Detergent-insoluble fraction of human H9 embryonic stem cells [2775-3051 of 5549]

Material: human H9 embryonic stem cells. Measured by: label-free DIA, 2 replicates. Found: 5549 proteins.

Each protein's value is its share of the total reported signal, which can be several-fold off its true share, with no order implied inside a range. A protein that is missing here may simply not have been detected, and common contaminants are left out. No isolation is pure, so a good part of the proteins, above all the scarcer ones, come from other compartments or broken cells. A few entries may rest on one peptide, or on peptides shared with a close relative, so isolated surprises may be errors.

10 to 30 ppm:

| gene name | name | usual location |
| --- | --- | --- |
| ABI1 | Abl interactor 1 | cytoplasm and nucleus |
| ACTN3 | Alpha-actinin-3 |  |
| ACTR5 | Actin-related protein 5 | nucleus and cytoplasm |
| ADISSP | Adipose-secreted signaling protein | secreted |
| ADO | 2-aminoethanethiol dioxygenase |  |
| AFDN | Afadin | cell junction and adherens junction |
| AFG2A | ATPase family gene 2 protein homolog A | cytoplasm and mitochondrion |
| AGPAT1 | 1-acyl-sn-glycerol-3-phosphate acyltransferase alpha | endoplasmic reticulum |
| ALDH3A2 | Aldehyde dehydrogenase family 3 member A2 | microsome membrane and endoplasmic reticulum |
| ANKHD1 | Ankyrin repeat and KH domain-containing protein 1 | cytoplasm |
| ANKLE2 | Ankyrin repeat and LEM domain-containing protein 2 | endoplasmic reticulum |
| ANKRD17 | Ankyrin repeat domain-containing protein 17 | cytoplasm and nucleus |
| AP3B1 | AP-3 complex subunit beta-1 | cytoplasmic vesicle and clathrin-coated vesicle membrane |
| APLP2 | Amyloid beta precursor like protein 2 | cell membrane and nucleus |
| APOBEC3C | DNA dC->dU-editing enzyme APOBEC-3C | nucleus and cytoplasm |
| ARFGAP3 | ADP-ribosylation factor GTPase-activating protein 3 | cytoplasm and Golgi |
| ARHGEF40 | Rho guanine nucleotide exchange factor 40 | cytoplasm |
| ASH1L | Histone-lysine N-methyltransferase ASH1L | nucleus and cell junction |
| ASPM | Abnormal spindle-like microcephaly-associated protein | cytoplasm and cytoskeleton |
| ASS1 | Argininosuccinate synthase | cytoplasm and cytosol |
| ATF2 | Cyclic AMP-dependent transcription factor ATF-2 | nucleus and cytoplasm |
| ATP6V1C1 | V-type proton ATPase subunit C 1 | cytoplasmic vesicle and secretory vesicle |
| ATP6V1E1 | V-type proton ATPase subunit E 1 | apical cell membrane and cytoplasmic vesicle |
| BACC1 | BPTF-associated chromatin complex component 1 | nucleus |
| BCAM | Basal cell adhesion molecule | cell membrane |
| BCCIP | BRCA2 and CDKN1A-interacting protein | nucleus and cytoplasm |
| BCOR | BCL-6 corepressor | nucleus |
| BCR | Breakpoint cluster region protein | postsynaptic density and cell projection |
| BDH2 | Dehydrogenase/reductase SDR family member 6 | cytoplasm |
| BID | BH3-interacting domain death agonist | cytoplasm and mitochondrion |
| BLVRB | Flavin reductase (NADPH) | cytoplasm |
| BPHL | Serine hydrolase BPHL | mitochondrion |
| BRWD3 | Bromodomain and WD repeat-containing protein 3 |  |
| BST2 | Bone marrow stromal antigen 2 | Golgi and cell membrane |
| C12orf57 | Protein C10 | cytoplasm |
| C1orf174 | UPF0688 protein C1orf174 | nucleus |
| C5orf24 | UPF0461 protein C5orf24 |  |
| C8orf82 | UPF0598 protein C8orf82 |  |
| CAMSAP3 | Calmodulin-regulated spectrin-associated protein 3 | cytoplasm and cytoskeleton |
| CCDC174 | Coiled-coil domain-containing protein 174 | nucleus |
| CCDC61 | Centrosomal protein CCDC61 | cytoplasm and cytoskeleton |
| CCS | Copper chaperone for superoxide dismutase | cytoplasm |
| CDK12 | Cyclin-dependent kinase 12 | nucleus |
| CEP68 | Centrosomal protein of 68 kDa | cytoplasm and cytoskeleton |
| CEPT1 | Choline/ethanolaminephosphotransferase 1 | endoplasmic reticulum and nucleus |
| CHPF | Chondroitin sulfate synthase 2 | Golgi and cytoplasm |
| CHTF18 | Chromosome transmission fidelity protein 18 homolog | nucleus |
| CIAO2A | Cytosolic iron-sulfur assembly component 2A | cytoplasm |
| CKS1B | Cyclin-dependent kinases regulatory subunit 1 |  |
| CLGN | Calmegin | endoplasmic reticulum |
| CLN6 | Ceroid-lipofuscinosis neuronal protein 6 | endoplasmic reticulum |
| CLPP | ATP-dependent Clp protease proteolytic subunit, mitochondrial | mitochondrion |
| COA3 | Cytochrome c oxidase assembly factor 3 homolog, mitochondrial | mitochondrion |
| COMTD1 | Catechol O-methyltransferase domain-containing protein 1 | membrane |
| CRYZ | Quinone oxidoreductase | cytoplasm |
| CSRP1 | Cysteine and glycine-rich protein 1 | nucleus |
| CTSB | Cathepsin B | lysosome and melanosome |
| CUL3 | Cullin-3 | nucleus and Golgi |
| CYB5R1 | NADH-cytochrome b5 reductase 1 | membrane |
| CYTH2 | Cytohesin-2 | cell membrane and cytoplasm |
| DCUN1D5 | DCN1-like protein 5 | nucleus and cytoplasm |
| DDRGK1 | DDRGK domain-containing protein 1 | endoplasmic reticulum |
| DDX49 | Probable ATP-dependent RNA helicase DDX49 | nucleus and nucleolus |
| DHX34 | Probable ATP-dependent RNA helicase DHX34 |  |
| DHX35 | Probable ATP-dependent RNA helicase DHX35 |  |
| DHX57 | Putative ATP-dependent RNA helicase DHX57 |  |
| DIAPH1 | Protein diaphanous homolog 1 | cell membrane and cell projection |
| DNAJC1 | DnaJ homolog subfamily C member 1 | endoplasmic reticulum and nucleus |
| DNM3 | Dynamin-3 | cytoplasm and cytoskeleton |
| DOCK7 | Dedicator of cytokinesis protein 7 | cell projection and axon |
| DUSP23 | Dual specificity protein phosphatase 23 | cytoplasm and cytosol |
| EIF4ENIF1 | Eukaryotic translation initiation factor 4E transporter | cytoplasm and p-body |
| EMC4 | ER membrane protein complex subunit 4 | endoplasmic reticulum |
| ENO2 | Gamma-enolase | cytoplasm and cell membrane |
| EPB41 | Protein 4.1 | cytoplasm and cytoskeleton |
| EPB41L4B | Band 4.1-like protein 4B | cytoplasm and cell junction |
| ETHE1 | Persulfide dioxygenase ETHE1, mitochondrial | cytoplasm and nucleus |
| EXD2 | Exonuclease 3'-5' domain-containing protein 2 | mitochondrion and nucleus |
| EXOC4 | Exocyst complex component 4 | midbody and midbody ring |
| EXOSC4 | Exosome complex component RRP41 | cytoplasm and nucleus |
| F11R | Junctional adhesion molecule A | cell junction and tight junction |
| FASTKD2 | FAST kinase domain-containing protein 2, mitochondrial | mitochondrion |
| FHL3 | Four and a half LIM domains protein 3 | nucleus and cytoplasm |
| FOXO3 | Forkhead box protein O3 | cytoplasm and cytosol |
| FOXRED1 | FAD-dependent oxidoreductase domain-containing protein 1 | mitochondrion |
| FZD7 | Frizzled-7 | cell membrane and endosome membrane |
| GALK1 | Galactokinase |  |
| GEMIN2 | Gem-associated protein 2 | nucleus and gem |
| GMIP | GEM-interacting protein |  |
| GNAS | Guanine nucleotide-binding protein G(s) subunit alpha isoforms XLas | cell membrane and apical cell membrane |
| GOLM1 | Golgi membrane protein 1 | Golgi |
| GOT1 | Aspartate aminotransferase, cytoplasmic | cytoplasm |
| GPS1 | COP9 signalosome complex subunit 1 | cytoplasm and nucleus |
| GRHL2 | Grainyhead-like protein 2 homolog | nucleus and membrane |
| GSPT1 | Eukaryotic peptide chain release factor GTP-binding subunit ERF3A |  |
| GTPBP3 | 5-taurinomethyluridine-[tRNA] synthase subunit GTPB3, mitochondrial | mitochondrion and cytoplasm |
| GTSE1 | G2 and S phase-expressed protein 1 | cytoplasm and cytoskeleton |
| HACL1 | 2-hydroxyacyl-CoA lyase 1 | peroxisome |
| HARS1 | Histidine--tRNA ligase, cytoplasmic | cytoplasm |
| HAUS1 | HAUS augmin-like complex subunit 1 | cytoplasm and cytoskeleton |
| HBS1L | HBS1-like protein | cytoplasm |
| HDDC2 | 5'-deoxynucleotidase HDDC2 |  |
| HERC2 | E3 ubiquitin-protein ligase HERC2 | cytoplasm and cytoskeleton |
| HK2 | Hexokinase-2 | mitochondrion and cytoplasm |
| HMBS | Porphobilinogen deaminase | cytoplasm and cytosol |
| HMMR | Hyaluronan mediated motility receptor | cell surface and cytoplasm |
| HPRT1 | Hypoxanthine-guanine phosphoribosyltransferase | cytoplasm |
| IFRD2 | Interferon-related developmental regulator 2 |  |
| IFT27 | Intraflagellar transport protein 27 homolog | cell projection and cilium |
| INO80C | INO80 complex subunit C | nucleus |
| INTS4 | Integrator complex subunit 4 | nucleus and cytoplasm |
| IRGQ | Immunity-related GTPase family Q protein | lysosome and cytoplasmic vesicle |
| ITM2C | Integral membrane protein 2C | lysosome and cell membrane |
| KDM2B | Lysine-specific demethylase 2B | nucleus and nucleolus |
| KIAA1143 | Uncharacterized protein KIAA1143 |  |
| KIAA1217 | Sickle tail protein homolog | cytoplasm and cytoskeleton |
| KIAA2013 | Uncharacterized protein KIAA2013 | membrane |
| KIF20B | Kinesin-like protein KIF20B | nucleus and cytoplasm |
| L3MBTL2 | Lethal(3)malignant brain tumor-like protein 2 | nucleus |
| LANCL1 | Glutathione S-transferase LANCL1 | cytoplasm and cell membrane |
| LARS2 | Leucine--tRNA ligase, mitochondrial | mitochondrion |
| LDB1 | LIM domain-binding protein 1 | nucleus |
| LEFTY1/LEFTY2 | Left-right determination factor 1 | secreted |
| LEO1 | RNA polymerase-associated protein LEO1 | nucleus |
| LSS | Lanosterol synthase | endoplasmic reticulum |
| LZTS1 | Leucine zipper putative tumor suppressor 1 | cytoplasm and cell membrane |
| LZTS2 | Leucine zipper putative tumor suppressor 2 | cytoplasm and cytoskeleton |
| MAP2K4 | Dual specificity mitogen-activated protein kinase kinase 4 | cytoplasm and nucleus |
| MAP2K7 | Dual specificity mitogen-activated protein kinase kinase 7 | nucleus and cytoplasm |
| MAPK3 | Mitogen-activated protein kinase 3 | cytoplasm and nucleus |
| MASTL | Serine/threonine-protein kinase greatwall | cytoplasm and cytoskeleton |
| MIA2 | Melanoma inhibitory activity protein 2 | endoplasmic reticulum |
| MPZL1 | Myelin protein zero-like protein 1 | membrane |
| MRM1 | rRNA methyltransferase 1, mitochondrial | mitochondrion |
| MRPL22 | Large ribosomal subunit protein uL22m | mitochondrion |
| MRPS35 | Small ribosomal subunit protein mS35 | mitochondrion |
| MTPAP | Poly(A) RNA polymerase, mitochondrial | cytoplasm and mitochondrion |
| MYLK | Myosin light chain kinase, smooth muscle | cytoplasm and cell projection |
| MYO1D | Unconventional myosin-Id | cytoplasm and perikaryon |
| MYO5A | Unconventional myosin-Va |  |
| NAA40 | N-alpha-acetyltransferase 40 | cytoplasm and nucleus |
| NAPG | Gamma-soluble NSF attachment protein | membrane and Golgi |
| NAPRT | Nicotinate phosphoribosyltransferase | cytoplasm and cytosol |
| NCBP2AS2 | Protein NCBP2AS2 |  |
| NCDN | Neurochondrin | cytoplasm and cytosol |
| NCLN | BOS complex subunit NCLN | endoplasmic reticulum |
| NDUFA6 | NADH dehydrogenase [ubiquinone] 1 alpha subcomplex subunit 6 | mitochondrion |
| NDUFAF4 | NADH dehydrogenase [ubiquinone] 1 alpha subcomplex assembly factor 4 | mitochondrion and membrane |
| NDUFB3 | NADH dehydrogenase [ubiquinone] 1 beta subcomplex subunit 3 | mitochondrion |
| NET1 | Neuroepithelial cell-transforming gene 1 protein | cytoplasm and nucleus |
| NEURL4 | Neuralized-like protein 4 | cytoplasm and cytoskeleton |
| NFATC3 | Nuclear factor of activated T-cells, cytoplasmic 3 | cytoplasm and nucleus |
| NFS1 | Cysteine desulfurase | mitochondrion and cytoplasm |
| NGRN | Neugrin | nucleus and secreted |
| NIBAN1 | Protein Niban 1 | cytoplasm and membrane |
| NID2 | Nidogen-2 | secreted and extracellular space |
| NLN | Neurolysin, mitochondrial | mitochondrion and cytoplasm |
| NUBP1 | Cytosolic Fe-S cluster assembly factor NUBP1 | cytoplasm and nucleus |
| NUFIP1 | FMR1-interacting protein NUFIP1 | nucleus |
| OARD1 | ADP-ribose glycohydrolase OARD1 | nucleus and nucleoplasm |
| OGFR | Opioid growth factor receptor | cytoplasm and nucleus |
| ORC5 | Origin recognition complex subunit 5 | nucleus and chromosome |
| OS9 | Protein OS-9 | endoplasmic reticulum |
| OSBP | Oxysterol-binding protein 1 | cytoplasm and cytosol |
| OSGEP | tRNA N6-adenosine threonylcarbamoyltransferase | cytoplasm and nucleus |
| PAM16 | Mitochondrial import inner membrane translocase subunit TIM16 | mitochondrion |
| PATZ1 | POZ-, AT hook-, and zinc finger-containing protein 1 | nucleus |
| PCCA | Propionyl-CoA carboxylase alpha chain, mitochondrial | mitochondrion |
| PCF11 | Pre-mRNA cleavage complex 2 protein Pcf11 | nucleus |
| PHF6 | PHD finger protein 6 | nucleus and nucleolus |
| PIP4P2 | Type 2 phosphatidylinositol 4,5-bisphosphate 4-phosphatase | late endosome membrane and lysosome |
| PITRM1 | Presequence protease, mitochondrial | mitochondrion |
| PKN2 | Serine/threonine-protein kinase N2 | cytoplasm and nucleus |
| PLOD3 | Multifunctional procollagen lysine hydroxylase and glycosyltransferase LH3 | rough endoplasmic reticulum and endoplasmic reticulum |
| PLS1 | Plastin-1 | cytoplasm and cell projection |
| PODXL | Podocalyxin | apical cell membrane and cell projection |
| POLA2 | DNA polymerase alpha subunit B | nucleus |
| POLE | DNA polymerase epsilon catalytic subunit A | nucleus |
| POP4 | Ribonuclease P protein subunit p29 | nucleus and nucleolus |
| PPP1R7 | Protein phosphatase 1 regulatory subunit 7 | nucleus |
| PPP2R1B | Serine/threonine-protein phosphatase 2A 65 kDa regulatory subunit A beta isoform |  |
| PRDM2 | PR domain zinc finger protein 2 | nucleus |
| PREP | Prolyl endopeptidase | cytoplasm |
| PRIM1 | DNA primase small subunit |  |
| PRIM2 | DNA primase large subunit |  |
| PRMT7 | Protein arginine N-methyltransferase 7 | cytoplasm and cytosol |
| PRR12 | Proline-rich protein 12 | nucleus and postsynaptic density |
| PRRC2B | Protein PRRC2B |  |
| PSMB6 | Proteasome subunit beta type-6 | cytoplasm and nucleus |
| PSMB7 | Proteasome subunit beta type-7 | cytoplasm and nucleus |
| PTGES2 | Prostaglandin E synthase 2 | Golgi and cytoplasm |
| PTK7 | Inactive tyrosine-protein kinase 7 | membrane and cell junction |
| PTPN23 | Tyrosine-protein phosphatase non-receptor type 23 | nucleus and cytoplasm |
| PTRH1 | Peptidyl-tRNA hydrolase |  |
| QDPR | Dihydropteridine reductase |  |
| RAC3 | Ras-related C3 botulinum toxin substrate 3 | cytoplasm and endomembrane system |
| RASA1 | Ras GTPase-activating protein 1 | cytoplasm |
| RBBP5 | Retinoblastoma-binding protein 5 | nucleus |
| RBBP6 | E3 ubiquitin-protein ligase RBBP6 | nucleus and nucleolus |
| RBM45 | RNA-binding protein 45 | cytoplasm and nucleus |
| RBPJ | Recombining binding protein suppressor of hairless | nucleus and cytoplasm |
| RCOR1 | REST corepressor 1 | nucleus |
| RECQL | ATP-dependent DNA helicase Q1 | nucleus |
| REPIN1 | DNA-binding protein REPIN1 | nucleus and cytoplasm |
| RIDA | 2-iminobutanoate/2-iminopropanoate deaminase | cytoplasm and nucleus |
| RIOK1 | Serine/threonine-protein kinase RIO1 | cytoplasm and cytosol |
| RNASEH1 | Ribonuclease H1 | cytoplasm |
| RNASEH2B | Ribonuclease H2 subunit B | nucleus |
| RNF20 | E3 ubiquitin-protein ligase BRE1A | nucleus |
| RNGTT | mRNA-capping enzyme | nucleus |
| RO60 | RNA-binding protein RO60 | cytoplasm |
| ROR1 | Inactive tyrosine-protein kinase transmembrane receptor ROR1 | membrane and cell projection |
| RTCA | RNA 3'-terminal phosphate cyclase | nucleus and nucleoplasm |
| S100A4 | Protein S100-A4 | secreted and nucleus |
| SAE1 | SUMO-activating enzyme subunit 1 | nucleus |
| SAP30BP | SAP30-binding protein | nucleus |
| SCAF4 | SR-related and CTD-associated factor 4 | nucleus |
| SCPEP1 | Retinoid-inducible serine carboxypeptidase | secreted |
| SDF4 | 45 kDa calcium-binding protein | Golgi and cytoplasm |
| SEC23A | Protein transport protein Sec23A | cytoplasmic vesicle and copii-coated vesicle membrane |
| SEC24A | Protein transport protein Sec24A | cytoplasmic vesicle and copii-coated vesicle membrane |
| SH3BP1 | SH3 domain-binding protein 1 | cell projection and cell junction |
| SIRT1 | NAD-dependent protein deacetylase sirtuin-1 | nucleus and pml body |
| SIX5 | Homeobox protein SIX5 | cytoplasm and nucleus |
| SKP2 | S-phase kinase-associated protein 2 | cytoplasm and nucleus |
| SLC12A9 | Solute carrier family 12 member 9 | cell membrane and lysosome |
| SLC27A4 | Long-chain fatty acid transport protein 4 | endoplasmic reticulum |
| SLC39A10 | Zinc transporter ZIP10 | cell membrane and apical cell membrane |
| SMAD1 | Mothers against decapentaplegic homolog 1 | cytoplasm and nucleus |
| SMAP1 | Stromal membrane-associated protein 1 | cell membrane |
| SNX12 | Sorting nexin-12 | membrane |
| SPAG5 | Sperm-associated antigen 5 | cytoplasm and cytoskeleton |
| SPAG7 | Sperm-associated antigen 7 | nucleus |
| SPINT1 | Kunitz-type protease inhibitor 1 | secreted and cytoplasm |
| SRCAP | Helicase SRCAP | nucleus |
| STX7 | Syntaxin-7 | early endosome membrane |
| STXBP3 | Syntaxin-binding protein 3 | cytoplasm and cytosol |
| SUMF2 | Inactive C-alpha-formylglycine-generating enzyme 2 | endoplasmic reticulum |
| SVIL | Supervillin | cell membrane and cytoplasm |
| TAF1 | Transcription initiation factor TFIID subunit 1 | nucleus |
| TBCC | Tubulin-specific chaperone C | cytoplasm |
| TBL2 | Transducin beta-like protein 2 |  |
| TCF25 | Ribosome quality control complex subunit TCF25 | nucleus and cytoplasm |
| TEAD1/TEAD2/TEAD4/… | Transcriptional enhancer factor TEF-1 | nucleus |
| TENT4B | Terminal nucleotidyltransferase 4B | nucleus and nucleolus |
| TERF2 | Telomeric repeat-binding factor 2 | nucleus and chromosome |
| TES | Testin | cytoplasm and cell junction |
| TFB1M | Dimethyladenosine transferase 1, mitochondrial | mitochondrion |
| TGIF2 | Homeobox protein TGIF2 | nucleus |
| THOC3 | THO complex subunit 3 | nucleus |
| TKFC | Triokinase/FMN cyclase |  |
| TMCO1 | Calcium load-activated calcium channel | endoplasmic reticulum and Golgi |
| TMEM205 | Transmembrane protein 205 | membrane |
| TMEM33 | Transmembrane protein 33 | endoplasmic reticulum and melanosome |
| TMEM9 | Proton-transporting V-type ATPase complex assembly regulator TMEM9 | lysosome and late endosome membrane |
| TPD52L2 | Tumor protein D54 |  |
| TPP2 | Tripeptidyl-peptidase 2 | cytoplasm and nucleus |
| TRIM27 | Zinc finger protein RFP | nucleus and cytoplasm |
| TRMT6 | tRNA (adenine(58)-N(1))-methyltransferase non-catalytic subunit TRM6 | nucleus |
| TXLNA | Alpha-taxilin |  |
| TXNRD1 | Thioredoxin reductase 1, cytoplasmic | cytoplasm and nucleus |
| UBE2G2 | Ubiquitin-conjugating enzyme E2 G2 | endoplasmic reticulum and lipid droplet |
| UBE3A | Ubiquitin-protein ligase E3A | cytoplasm and nucleus |
| UFSP2 | Ufm1-specific protease 2 | endoplasmic reticulum and cytoplasm |
| UGGT1 | UDP-glucose:glycoprotein glucosyltransferase 1 | endoplasmic reticulum |
| UMPS | Uridine 5'-monophosphate synthase |  |
| URB1 | Nucleolar pre-ribosomal-associated protein 1 | nucleus and nucleolus |
| VPS26A | Vacuolar protein sorting-associated protein 26A | cytoplasm and endosome membrane |
| WASF2 | Actin-binding protein WASF2 | cytoplasm and cytoskeleton |
| YBX2 | Y-box-binding protein 2 | cytoplasm and nucleus |
| YTHDC2 | 3'-5' RNA helicase YTHDC2 | cytoplasm and perinuclear region |
| ZBTB3 | Zinc finger and BTB domain-containing protein 3 | nucleus |
| ZBTB39 | Zinc finger and BTB domain-containing protein 39 | nucleus |
| ZNF516 | Zinc finger protein 516 | nucleus |
| ZNF579 | Zinc finger protein 579 | nucleus |
| ZNF598 | E3 ubiquitin-protein ligase ZNF598 | cytoplasm and cytosol |
| ZNF622 | Cytoplasmic 60S subunit biogenesis factor ZNF622 | cytoplasm and nucleus |